# Hspbp1 – Hsp70-binding protein 1 in Rattus norvegicus

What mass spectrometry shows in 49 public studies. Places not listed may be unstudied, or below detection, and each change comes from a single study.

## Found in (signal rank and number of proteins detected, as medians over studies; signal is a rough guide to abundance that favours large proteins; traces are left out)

- INS-1 832/13 cells [no. 970 of 3200 (1 study)]
- INS-1E cells [no. 2200 of 10000 (1 study)]
- astrocytes [no. 1300 of 3700 (1 study)]
- cardiac fibroblasts [no. 1200 of 2800 (1 study)]
- heart primordium [no. 2000 of 7200 (1 study)]
- primitive heart tube [no. 2200 of 7100 (1 study)]
- testis [no. 1500 of 3000 (4 studies, 1300 to 1700)]
- heart left ventricle [no. 1300 of 2000 (2 studies, 48 to 2600)]
- lateral septum [no. 1800 of 3800 (1 study)]
- INS-1 cells [no. 2100 of 4600 (1 study)]
- oligodendrocyte precursor cells [no. 1900 of 3400 (1 study)]
- spinal cord [no. 2400 of 5500 (4 studies, 2100 to 4000)]
- thymus [no. 2100 of 3800 (1 study)]
- trigeminal ganglion [no. 2400 of 4800 (1 study)]
- hippocampus [no. 3000 of 6800 (4 studies, 1900 to 3400)]
- PC12 cells [no. 2200 of 3600 (3 studies, 940 to 2300)]
- spermatids [no. 2400 of 4200 (1 study)]
- cultured neuronal cells [no. 2900 of 6300 (1 study)]
- right ventricle [no. 2900 of 5300 (1 study)]
- kidney [no. 3400 of 7300 (3 studies, 2700 to 5400)]
- spermatocytes [no. 2700 of 4300 (1 study)]
- heart [no. 3100 of 5500 (4 studies, 2500 to 4100)]
- prostate [no. 2600 of 3900 (1 study)]
- cardiomyocytes [no. 2700 of 4000 (3 studies, 1600 to 3300)]
- left atrium [no. 3200 of 5600 (1 study)]
- frontal cortex [no. 3300 of 5800 (2 studies, 3200 to 3400)]
- medial prefrontal cortex [no. 3000 of 4500 (1 study)]
- cerebellar white matter [no. 3100 of 4900 (1 study)]
- liver [no. 3400 of 5600 (2 studies, 2100 to 4600)]
- right atrium [no. 3600 of 5700 (1 study)]
- lung [no. 4200 of 7600 (2 studies, 2700 to 5600)]
- left ventricle [no. 3500 of 5400 (1 study)]
- neurointermediate lobe of pituitary [no. 4200 of 7000 (1 study)]
- NR8383 cells [no. 4100 of 6000 (1 study)]

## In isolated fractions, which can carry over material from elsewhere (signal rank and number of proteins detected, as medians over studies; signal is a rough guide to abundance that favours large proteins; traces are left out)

- INS-1E cells, cytoplasm [no. 1300 of 6800 (1 study)]
- L6 myoblasts, membranes [no. 1600 of 6200 (1 study)]

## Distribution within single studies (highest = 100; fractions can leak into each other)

- testis 100, kidney 37, lung 34
- fractions of INS-1E cells: cytoplasm 100, whole 42, nucleus 19, membranes 7

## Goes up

- neonatal rat ventricular myocytes in culture; Tbx18 transduction vs GFP transduction: 1.4-fold (n=5)

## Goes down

- rat RCS chondrosarcoma cells; Torin1 vs untreated, Fam134a knockout: 2-fold (n=4)
- rat RCS chondrosarcoma cells; Torin1 vs untreated, Tex264 knockout: 1.5-fold (n=4)

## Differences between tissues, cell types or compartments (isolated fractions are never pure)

- Rattus norvegicus; cardiac fibroblasts vs cardiomyocytes: 1.6-fold higher (n=3)
- Rattus norvegicus INS-1E cells; cytoplasm vs total lysate: 1.8-fold higher (n=3)
- Rattus norvegicus INS-1E cells; membrane fraction vs total lysate: 6.8-fold lower (n=3)
- Rattus norvegicus INS-1E cells; nucleus vs total lysate: 2.3-fold lower (n=3)
- heart tissue of rats; right atrium vs right ventricle: 1.8-fold lower (n=3)
- Rattus norvegicus; testis vs kidney: 2.8-fold higher (n=4)